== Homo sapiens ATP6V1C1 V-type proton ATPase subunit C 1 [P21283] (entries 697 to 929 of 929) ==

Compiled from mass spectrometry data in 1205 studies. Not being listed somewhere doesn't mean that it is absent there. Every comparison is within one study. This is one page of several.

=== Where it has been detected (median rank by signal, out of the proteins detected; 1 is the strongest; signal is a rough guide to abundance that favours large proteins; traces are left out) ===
placental villi [rank 2200 of 3200 (1 study)]
LUHMES cells [rank 2700 of 4700 (2 studies, 2500 to 2900)]
urothelial tumoroids [rank 2500 of 3800 (1 study)]
LOUCY cells [rank 2400 of 3600 (1 study)]
intestinal organoid monolayers (Homo sapiens with microbial community) [rank 3200 of 6300 (1 study)]
honeycomb cyst airway [rank 2400 of 3500 (1 study)]
femoral artery [rank 2400 of 3600 (1 study)]
interventricular septum [rank 3000 of 5400 (1 study)]
CuFi-5 cells [rank 2500 of 3700 (1 study)]
choroid plexus organoids [rank 3300 of 6300 (1 study)]
hESC-derived organoids [rank 3500 of 7200 (1 study)]
LS174T cells [rank 3200 of 6000 (1 study)]
primary hepatocytes [rank 3100 of 5400 (2 studies, 2700 to 3400)]
NCI-H292 cells [rank 3200 of 6000 (1 study)]
urinary bladder [rank 2800 of 4600 (1 study)]
naive T cells [rank 3100 of 5400 (1 study)]
RH36 cells [rank 2800 of 4300 (1 study)]
rectal cancer [rank 2700 of 4000 (1 study)]
tonsil [rank 3100 of 5000 (1 study)]
PEO1 cells [rank 3600 of 6300 (1 study)]
aortic smooth muscle cells [rank 3600 of 5300 (1 study)]
EGI-1 cells [rank 4000 of 5800 (1 study)]

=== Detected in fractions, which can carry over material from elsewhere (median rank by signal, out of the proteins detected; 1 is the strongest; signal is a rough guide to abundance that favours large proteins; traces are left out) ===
HEK293T cells, lysosomes [rank 50 of 2700 (1 study)]
prefrontal cortex, small extracellular vesicles [rank 53 of 510 (1 study)]
cerebral cortex, synaptoneurosomes [rank 220 of 5400 (1 study)]
prefrontal cortex, large extracellular vesicles [rank 130 of 1100 (1 study)]
ARPE-19 cells, late endosomes [rank 200 of 2400 (1 study)]
white matter, extracellular vesicles [rank 270 of 3500 (1 study)]
NGP cells, plasma membrane [rank 350 of 5500 (1 study)]
Huh7 cells, cytoplasm [rank 360 of 5700 (1 study)]
angular gyrus, Sarkosyl-soluble fraction [rank 320 of 4000 (1 study)]
NB-EBC1 cells, plasma membrane [rank 360 of 5000 (1 study)]
frontal cortex, extracellular matrix [rank 190 of 900 (1 study)]
frontal cortex, aggregate-depleted supernatant [rank 250 of 1500 (1 study)]
K562 cells, NP-40-soluble fraction [rank 480 of 5400 (1 study)]
brain, extracellular vesicles [rank 330 of 2400 (2 studies, 220 to 450)]
retinal pigment epithelium, mitochondria-enriched fraction [rank 470 of 4100 (1 study)]
SH-SY5Y cells, plasma membrane [rank 500 of 4600 (1 study)]
K562 cells, lysosomes [rank 450 of 3700 (1 study)]
A549 cells, late endosomes (Homo sapiens with Influenza A virus) [rank 640 of 7200 (1 study)]
cerebral cortex, synaptosomes [rank 230 of 840 (1 study)]
myoblasts, membranes [rank 440 of 3000 (1 study)]
fibroblasts, cytosol [rank 640 of 6100 (1 study)]
ARPE-19 cells, early endosomes [rank 420 of 2600 (1 study)]
SK-N-BE(2)-C cells, plasma membrane [rank 580 of 4900 (1 study)]
spinal cord, synaptoneurosomes [rank 630 of 5500 (1 study)]
fibroblasts, cytosol (Homo sapiens with Murine respirovirus) [rank 660 of 5900 (1 study)]
hippocampus, lysis buffer extract [rank 590 of 4300 (1 study)]
IMR-90 cells, lysosomes [rank 320 of 1300 (1 study)]
brain white matter, myelin [rank 620 of 4600 (1 study)]
Ewing sarcoma xenograft tumors, plasma membrane (Homo sapiens with Mus musculus) [rank 400 of 1800 (1 study)]
substantia nigra, synaptosomes [rank 320 of 1100 (1 study)]
NBL-S cells, plasma membrane [rank 680 of 4800 (1 study)]
brain, total lysate [rank 320 of 1100 (1 study)]
K562 cells, lysosomal insoluble fraction [rank 590 of 3600 (1 study)]
neutrophils, cytosol [rank 420 of 1500 (1 study)]
IMR-5 cells, plasma membrane [rank 720 of 4500 (1 study)]
foreskin fibroblasts, nucleus [rank 720 of 4500 (1 study)]
bronchoalveolar lavage fluid, depleted of abundant proteins [rank 450 of 1700 (1 study)]
angular gyrus, sarkosyl-insoluble fraction [rank 960 of 7500 (1 study)]
NLF cells, plasma membrane [rank 750 of 4300 (1 study)]
retina, RIPA buffer extract [rank 770 of 4600 (1 study)]
Kelly cells, plasma membrane [rank 670 of 3400 (1 study)]
K562 cells, mitochondria insoluble fraction [rank 610 of 2700 (1 study)]
MOLM-14 cells, extracellular vesicles [rank 650 of 2800 (1 study)]
fibroblasts, organelles (Homo sapiens with Murine respirovirus) [rank 1000 of 6700 (1 study)]
metastatic melanoma tissue, extracellular vesicles [rank 970 of 6000 (1 study)]
engineered vascular tissue, soluble extract [rank 1200 of 8100 (1 study)]
fibroblasts, organelles [rank 1100 of 6700 (1 study)]
iPSC-derived cardiac fibroblast matrix, decellularized extracellular matrix [rank 1000 of 5700 (1 study)]
HBEC34-KT cells, culture medium [rank 980 of 5000 (1 study)]
SK-N-AS cells, plasma membrane [rank 940 of 4400 (1 study)]
hippocampus, RIPA buffer extract [rank 920 of 4200 (1 study)]
HEK293T cells, microsomes [rank 1100 of 6400 (1 study)]
neuroblastoma xenograft, plasma membrane [rank 1000 of 4300 (1 study)]
engineered vascular tissue, ECM-enriched extract (guanidine) [rank 1400 of 7800 (1 study)]
HCT116 cells, membranes [rank 980 of 3800 (1 study)]
vascular smooth muscle cells, extracellular vesicles [rank 1000 of 3900 (1 study)]
HEK293T cells, REEP5-positive ER membrane vesicles [rank 1000 of 3700 (1 study)]
MDA-MB-231 cells, cytosol [rank 1100 of 4200 (1 study)]
Jurkat cells, extracellular vesicles [rank 1200 of 4600 (1 study)]
retina, lysis buffer extract [rank 1200 of 4400 (1 study)]
cerebral cortex, microvessels [rank 1500 of 6100 (1 study)]
RPE1 cells, chromatin [rank 1300 of 4600 (1 study)]
foreskin fibroblasts, cytoplasm [rank 1600 of 5900 (1 study)]
A549 cells, early endosomes (Homo sapiens with Influenza A virus) [rank 1900 of 7400 (1 study)]
LS1034 cells, culture medium [rank 1700 of 5700 (1 study)]
IMR-90 cells, soluble fraction [rank 1900 of 7100 (1 study)]

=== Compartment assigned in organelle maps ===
plasma membrane (UniProt gives cytoplasmic vesicle and secretory vesicle) [MRC-5 cells, fibroblasts]
cytosol [SGBS adipocytes, SGBS preadipocytes, THP-1 cells]
cytoplasm [MRC-5 cells, fibroblasts]
cytosol, including cytoskeleton [MCF7 cells, U251 cells]

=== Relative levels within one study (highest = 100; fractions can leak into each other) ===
skin cancer cell lines 100, pleura cancer cell lines 85, biliary tract cancer cell lines 68, thyroid cancer cells 66, down to bone cancer cell lines 39
hCMEC/D3 cells plasma membrane 100, hCMEC/D3 cells crude membranes 67, HBMEC/ciB cells plasma membrane 49, HBMEC/ciB cells crude membranes 38
HCC1419 cells 100, HCC1143 cells 61, HCC38 cells 61, T47D cells 59, down to CAL-51 cells 38
Kupffer cells 100, hepatic stellate cells 64, liver sinusoidal endothelial cells 35, hepatocytes 9
foreskin fibroblasts 100, induced pluripotent stem cells 69, embryoid bodies 45
RKO cells 100, induced pluripotent stem cells 52, HT-29 cells 37
PL-21 cells 100, OCI-AML2 cells 95, SIG-M5 cells 87, OCI-AML5 cells 82, down to SD-1 cells 28
SK-MEL-3 cells 100, SH-4 cells 77, G-361 cells 62, SK-MEL-1 cells 59, down to A375 cells 17
TT cells 100, COR-L24 cells 52, KYSE-270 cells 31, SU.86.86 cells 24
PH5CH hepatocytes 100, Hep3B cells 98, HuH-1 cells 91, Huh7 cells 90, down to SNU-182 cells 48
SK-MEL-2 cells 100, A431 cells 68, LPS141 cells 64, MCF7 cells 63, down to NCI-H1975 cells 33
Panc 10.05 cells 100, HPAC cells 96, AsPC-1 cells 71, PANC-1 cells 66, down to MIA PaCa-2 cells 36
PH5CM-LTb1 cells 100, PH5CH-LTm cells 87, PH5CH cells 68, Hep3B cells 67, down to SNU-182 cells 33
CaOV3 cells 100, JHOC-5 cells 88, KURAMOCHI cells 78, NIH:OVCAR-3 cells 60, down to OVSAHO cells 20
fractions of neural stem cells: cytosol 100, whole 90, nucleus 44
fractions of HEK293T cells: microsomes 100, whole 79, SEC61b-positive ER membrane vesicles 57

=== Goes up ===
human 22Rv1 prostate cancer cells; PeS-9 (4 µM, 48 h) vs DMSO vehicle: 1.5x (n=3)
human 22Rv1 prostate cancer cells vs human RWPE-1 benign prostate epithelial cells; 22Rv1 prostate cancer cells vs benign RWPE-1 cells, both in MEM: 1.5x (n=3)
surgically resected breast tissue from patients with triple-negative breast cancer; triple-negative breast tumor vs matched adjacent non-tumor tissue: 1.8x (n=9)
engineered cardiac microtissues from human embryonic stem cell-derived cardiomyocytes and fibroblasts; hESC-macrophage engraftment vs no macrophages, day 3: 2.3x (n=7)
primary human coronary artery endothelial cells cultured for 7 days; 1% O2 vs 20% O2 for 7 days: 1.6x (n=5)
10-week cortical organoids differentiated from human induced pluripotent stem cells vs human induced pluripotent stem cells (UCLiOO017-A-1 line); cortical organoids (IDMA medium) vs undifferentiated iPSCs: 1.5x (n=3)
cultured human cells; covalent PIN1 inhibitor CL71 vs DMSO: 1.3x (n=2)
cultured human cells (FamC set); Torin plus ATR inhibitor vs Torin alone: 1.3x (n=4)
cultured human cells (FamB set); Torin plus ATR inhibitor vs Torin alone: 1.3x (n=4)
normal human dermal fibroblasts cultured in vitro; conversion into adipocyte-like cells vs non-converted fibroblasts: 1.7x (n=6)
human neural stem cells differentiated in culture for 14 days vs human neural stem cells in culture; 14 days of differentiation (PBS) vs undifferentiated: 1.8x (n=3)
human neocortex-derived neuroepithelial stem cell cultures; 120 days of differentiation vs undifferentiated stem cells: 1.8x (n=2)
esophageal biopsies from humans; Barrett's esophagus vs normal esophagus: 2.9x (n=5)
patient-derived GNS166 glioma stem cells cultured as adherent neural stem cell cultures; 5 µM FRB44 vs untreated: 1.9x (n=4)
patient-derived GNS166 glioma stem cells cultured as adherent neural stem cell cultures; 5 µM FRB56 vs untreated: 2.1x (n=4)
human GSC456 glioblastoma stem cells; YRDC knockdown vs control knockdown, both in high threonine medium: 1.4x (n=4)
CD34-positive hematopoietic stem cells from mobilized peripheral blood of healthy donors, expanded in vitro; 14 days on 3D PDMS scaffolds vs day 0: 1.6x (n=4)
human induced pluripotent stem cells undergoing hepatogenic differentiation; day 12 of HC3X differentiation vs day 0 undifferentiated: 2.2x (n=4)
human induced pluripotent stem cells undergoing hepatogenic differentiation; day 20 of HC3X differentiation vs day 0 undifferentiated: 2.1x (n=4)
human HT-1080 fibrosarcoma cells; miR-940 overexpression vs control pre-miR transfection: 1.5x (n=4)
human hTERT RPE-1 retinal pigment epithelial cells; ionizing radiation-induced senescence vs proliferating cells: 1.5x (n=4)
human hiPSC-derived Ngn2-induced neurons vs human hiPSCs; Ngn2-induced neurons (18 days) vs hiPSCs: 2.8x (n=2)
human iPSC-derived NGN2-induced glial-free excitatory neurons (igNeurons) differentiated from iPSCs; 9 days of differentiation vs undifferentiated iPSCs: 1.8x (n=3)
human iPSC-derived NGN2-induced glial-free excitatory neurons (igNeurons) differentiated from iPSCs; day 40 neurons vs undifferentiated iPSCs: 5.3x (n=3)
human iPSC-derived cells carrying doxycycline-inducible NGN2, cultured feeder-free; day 7 of neuronal induction vs undifferentiated iPSCs: 2x (n=3)
human iPSC-derived cells carrying doxycycline-inducible NGN2, cultured feeder-free; day 14 of neuronal induction vs undifferentiated iPSCs: 2.2x (n=3)
human KOLF2.1J iPSCs differentiated into neurons in culture; day 10 of neuronal differentiation vs undifferentiated iPSCs: 1.9x (n=5)
human KOLF2.1J iPSCs differentiated into neurons in culture; day 14 of neuronal differentiation vs undifferentiated iPSCs: 2.4x (n=5)
human KOLF2.1J iPSCs differentiated into neurons in culture; day 21 of neuronal differentiation vs undifferentiated iPSCs: 3.3x (n=5)
human KOLF2.1J iPSCs differentiated into neurons in culture; day 28 of neuronal differentiation vs undifferentiated iPSCs: 4.1x (n=5)
human Ff-I01 iPSCs differentiated into hepatocyte-like cells in 2D culture; day 17 of differentiation vs day 0 iPSCs: 1.7x (n=2)
human Ff-I01 iPSCs differentiated into hepatocyte-like cells in 2D culture; day 21 of differentiation vs day 0 iPSCs: 1.7x (n=3)
human jejunal enteroids derived from adult stem cells; basal-out suspension culture vs Matrigel culture, both in differentiation medium for 6 days: 1.6x (n=4)
human jejunal enteroids derived from adult stem cells; apical-out suspension culture vs Matrigel culture, both in differentiation medium for 6 days: 2.5x (n=4)
lysosomes isolated by Lyso-IP from human K562 CRISPRi cells (total lysosomal extract); MYLIP knockdown vs non-targeting control: 2x (n=3)
iPSC-derived kidney organoids at day 25 of differentiation; hypoxia (1% O2, 48 h) then 5-day normoxic recovery vs normoxia at day 25: 1.6x (n=4)
immortalized human KM155C25 skeletal muscle satellite cells; differentiation day 1 (24 h) vs proliferating myoblasts (day -1): 1.3x (n=3)
liver tissue from patients with hepatocellular carcinoma; hepatocellular carcinoma tumor vs adjacent non-tumor tissue: 2.8x (n=124)
liver tissue of hepatocellular carcinoma patients; hepatocellular carcinoma tumor vs matched adjacent non-tumor tissue: 1.6x (n=8)
formalin-fixed paraffin-embedded liver tissue from patients with hepatocellular carcinoma; lymphocyte-rich hepatocellular carcinoma vs adjacent normal tissue: 3.1x (n=13)
human LNCaP cells grown in charcoal-stripped serum medium; 10 nM R1881 vs ethanol vehicle: 1.9x (n=3)
human LUHMES cells differentiated towards neurons in culture; day 15 of differentiation vs day 0, wild type: 3.1x (n=3)
monocyte-derived myeloid cells from healthy human blood donors vs monocytes from healthy human blood donors; M1 macrophages vs monocytes: 2.1x (n=3)
monocyte-derived myeloid cells from healthy human blood donors vs monocytes from healthy human blood donors; M2 macrophages vs monocytes: 1.8x (n=3)
human MCF10A cells; TGF-β1 (10 days) vs untreated: 1.4x (n=2)
human MM.1S multiple myeloma cells; E14 (1 µM, 18 h) vs DMSO: 1.6x (n=4)
pancreatic cells differentiated in vitro from human embryonic stem cell line HUES8; day 59 duct-like organoids vs day 13 pancreatic progenitors: 1.5x (n=3)
human PaTu-8902 pancreatic cancer cells; 5 uM brequinar (7 days) vs DMSO: 1.3x (n=3)
human PC3 prostate cancer cells vs human RWPE-1 benign prostate epithelial cells; PC3 prostate cancer cells vs benign RWPE-1 cells, both in MEM: 1.8x (n=3)
human ReNcell neural stem cells differentiated into neurons; day 18 vs day 0 of neuronal induction, 2D culture: 1.6x (n=2)
human ReNcell neural stem cells differentiated into neurons; day 18 vs day 0 of neuronal induction, 3D culture: 1.6x (n=2)
human SH-SY5Y neuroblastoma cells; retinoic acid in 3% FBS for 6 days vs undifferentiated: 1.6x (n=3)
full-thickness skin biopsies from leg wounds of healthy older adults; 2 days after wounding vs 1 day after wounding: 1.6x (n=14)
full-thickness skin biopsies from leg wounds of healthy older adults; 7 days after wounding vs 1 day after wounding: 1.5x (n=14)
sputum of adults and adolescents; primary ciliary dyskinesia vs cystic fibrosis before therapy: 1.6x (n=29)
intact dorsal forebrain-enriched telencephalic organoids grown from human H9 embryonic stem cells; day 60 vs day 40: 1.3x (n=3)
PMA-differentiated human THP-1 macrophages vs human THP-1 cells; PMA-differentiated M0 macrophages vs undifferentiated THP-1 monocytes: 2.1x (n=3)
human UOK257 renal carcinoma cells; FLCN-deficient vs FLCN-reconstituted: 4.8x (n=2)
human WI-38 fibroblast cells; aging vs control: 1.4x

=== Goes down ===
human 22Rv1 prostate cancer cells expressing CRISPRi; PTGES3 CRISPRi knockdown vs control sgRNA: 2.3x (n=3)
human BxPC-3 pancreatic ductal adenocarcinoma cells; RS-35d (20 µM, 24 h) vs DMSO vehicle: 5.2x (n=3)
brain microvessels isolated from post-mortem human cortex; development group (neonates and infants) vs children and adults: 2.7x (n=10)
human CRL-1620 brain cancer cells; Plasmax vs DMEM culture medium: quantified only in DMEM (n=3)
embryoid bodies differentiated from human hi12 iPSCs vs human hi12 induced pluripotent stem cells; embryoid bodies vs iPSCs: 1.6x (n=3)
mitochondria isolated from human HEK293T cells; CRISTA (SMIM26) knockout vs scramble control: 1.5x (n=4)
lysosomes purified from human HEK293T cells; LYSET knockout vs wild type: 2.3x (n=3)
human HEK293T cells; MARCHF6 knockout vs non-targeting control: 1.4x (n=3)
H9 human embryonic stem cells differentiating into induced neurons by NGN2 induction; day 8 vs day 0 of neuronal differentiation: 1.4x (n=2)
human induced pluripotent stem cells 201B7 vs human dermal fibroblasts HDF1388 in culture; iPSC 201B7 vs parental dermal fibroblasts: 1.6x (n=3)
human NGN3-inducible iPSC-derived neurons (NGN3m line) differentiated in culture; day 1 vs day 0 of doxycycline-induced NGN3 differentiation: 1.5x (n=3)
human Ff-I01 iPSCs differentiated into hepatocyte-like cells in 2D culture; day 7 of differentiation vs day 0 iPSCs: 1.4x (n=3)
human Ff-I01 iPSCs differentiated into hepatocyte-like cells in 2D culture; day 11 of differentiation vs day 0 iPSCs: 1.3x (n=3)
human K029A melanoma cells; chronic BRAF-inhibitor resistant vs parental, both DMSO-treated: 3.3x (n=3)
lysosomes isolated by Lyso-IP from human K562 CRISPRi cells (total lysosomal extract); ATP6V1E1 knockdown vs non-targeting control: 8.6x (n=3)
3D neural stem cell spheroids derived from human SBAD2 iPSCs by neural induction vs human SBAD2 induced pluripotent stem cells; day 21 neural stem cells vs day 0 iPSCs: 1.7x (n=5)
human RC-K8 lymphoma cell clones; ZNF217 knockout vs wild type: 1.3x (n=4)
human pluripotent stem cells differentiating into cerebral organoids; 4 days vs 0 min of differentiation: 1.4x (n=4)
human pluripotent stem cells differentiating into cerebral organoids; 8 days vs 0 min of differentiation: 1.3x (n=4)
in vitro stimulated primary human T cells; chronic vs acute stimulation at day 8: 2x (n=3)

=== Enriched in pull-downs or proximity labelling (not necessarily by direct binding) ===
anti-HA Lyso-IP from human ARPE19 cells; TMEM192-HA Lyso-IP of wild type cells vs cells without HA tag: quantified only in wild type (n=4)
Sid-bait resin pull-downs from human cultured cells; Sid bait pull-down vs resin without bait, untreated cells: 11x (n=3)
Sid-bait resin pull-downs from human cultured cells; Sid bait pull-down vs resin without bait, monensin-treated cells: 23x (n=3)
streptavidin pull-downs of BN2-labeled proteins from human cells with doxycycline-inducible APEX2-ILK; APEX2-ILK induced vs not induced: 2.6x (n=3)
lysosome immunoprecipitates (LysoIP, HA-tagged) from patient-derived glioblastoma stem-like cells vs FLAG-tag control immunoprecipitates from patient-derived glioblastoma stem-like cells; HA lysosome IP vs FLAG control IP, both DMSO-treated: quantified only in HA DMSO (n=4)
lysosome immunoprecipitates (LysoIP, HA-tagged) from patient-derived glioblastoma stem-like cells vs FLAG-tag control immunoprecipitates from patient-derived glioblastoma stem-like cells; HA lysosome IP vs FLAG control IP, both mepazine-treated: 13x (n=4)
lysosome immunoprecipitations from human 293T cells expressing tagged TMEM192; TMEM192-3xHA vs TMEM192-2xFLAG IP, in parental cells: 120x (n=4)
lysosome immunoprecipitations from human 293T cells expressing tagged TMEM192; TMEM192-3xHA vs TMEM192-2xFLAG IP, in TECPR2 mutant cells: 210x (n=4)
anti-AAK1 immunoprecipitates from human hTERT RPE1 cells; anti-AAK1 IP from wild-type vs AAK1 knockout cells: quantified only in wild-type IP (n=4)
anti-FLAG pull-downs from human Huh7 cells; ATG7(2) pull-down vs empty vector pull-down: quantified only in ATG7(2) bait (n=3)
streptavidin pull-downs from human U87MG glioma cells; surface-biotinylated capture vs control capture, hypoxia: 4.3x (n=3)
streptavidin pull-downs from human U87MG glioma cells; endocytosed biotinylated capture vs control capture, hypoxia: 6.3x (n=3)
anti-FLAG pull-downs from human U87-MG glioblastoma cells stably expressing NCOA7-AS constructs; 3xFLAG-NCOA7-AS pull-down vs control pull-down: 43x (n=3)

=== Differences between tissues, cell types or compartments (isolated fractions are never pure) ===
Homo sapiens A549 cells; late vs early endosomes, infected without amphotericin B: 4.3x higher (n=3)
Homo sapiens; primary adipocytes vs stromal vascular fraction: 1.5x lower (n=7)
extracellular vesicles isolated by density gradient from postmortem brain tissue of individuals with Alzheimer's disease; density fraction 7 (mitochondria-enriched EVs) vs fraction 4 (endo-lysosomal-enriched EVs): 1.8x lower (n=8)
extracellular vesicles isolated by density gradient from postmortem brain tissue of individuals with Alzheimer's disease; density fraction 8 vs fraction 1: 1.8x lower (n=5)
archival FFPE triple-negative breast cancer tissue, laser-microdissected cellular neighborhoods; immune-enriched vs tumor-enriched cellular neighborhood: 3.4x higher (n=4)
Homo sapiens CD4+ T cells; nucleus vs cytosol, resting cells: 4.4x lower (n=3)
Homo sapiens CD4+ T cells; membrane/organelle fraction vs cytosol, resting cells: 2.7x lower (n=3)
Homo sapiens; embryonic stem cells vs foreskin fibroblasts: 2.2x lower (n=3)
Homo sapiens; fibroblasts vs iPSCs: 1.4x higher (n=3)
Homo sapiens; foreskin fibroblasts vs H9 embryonic stem cells: 1.4x higher (n=3)
Homo sapiens; foreskin fibroblasts vs HS980 embryonic stem cells: 1.3x higher (n=3)
Homo sapiens foreskin fibroblasts; nuclear vs cytoplasmic fraction, mock-infected: 3.3x higher (n=3)
Homo sapiens plasma membrane; HBMEC/ciB vs hCMEC/D3 plasma membrane: 2x lower (n=3)
Homo sapiens; HCT116 vs HCT15 cells, both with BSA vehicle: 1.8x higher (n=6)
Homo sapiens HEK293F cells; nuclear fraction vs cytoplasmic fraction: 2.4x lower (n=4)
Homo sapiens; hepatic stellate cells vs hepatocytes: 7x higher (n=3)
Homo sapiens; HepG2 cells vs PH5CH hepatocytes: 1.7x lower (n=3)
Homo sapiens; HT-29 cells vs iPSCs: 1.4x lower (n=3)
Homo sapiens; KURAMOCHI vs OVSAHO cells: 3.8x higher (n=6)
Homo sapiens; liver sinusoidal endothelial cells vs hepatocytes: 3.7x higher (n=3)
Homo sapiens; low-density vs normal-density neutrophils, both from G-CSF-treated donors: 2.5x lower (n=6)
Homo sapiens; monocytes vs CD8+ T cells: 6.1x higher (n=4)
human neural stem cells; nucleus vs whole cell input: 1.8x lower (n=4)
human neural stem cells; nucleus vs cytosol: 2.1x lower (n=4)
Homo sapiens; hSYN1::dTomato+ neurons vs SOX2::EGFP+ progenitors at day 40: 1.5x higher (n=3)
Homo sapiens; hSYN1::dTomato+ neurons vs SOX2::EGFP+ progenitors at day 60: 1.6x higher (n=3)
Homo sapiens; ductal organoids vs exocrine tissue: 2.3x lower (n=2)
Homo sapiens; islets vs exocrine tissue, non-pregnant: 1.9x higher (n=6)
Homo sapiens; PC3 vs 22RV1 cells, both vehicle controls in full medium: 1.6x higher (n=2)
Homo sapiens prefrontal cortex; large EVs vs small EVs, both from non-demented controls: 3.7x lower (n=3, technical repeats)
Homo sapiens; RKO cells vs iPSCs: 1.9x higher (n=3)

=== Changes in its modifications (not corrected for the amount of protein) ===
K115 ubiquitination (GlyGly-Lys) (P21283): human A549-ACE2 cells; SARS-CoV-2 infection (24 h) vs mock: 2.9x higher (n=4)
S160 phosphorylation (P21283): human BL-2 Burkitt lymphoma cells; 30 min anti-IgM stimulation vs unstimulated, both with DMSO solvent: 1.8x higher (n=2)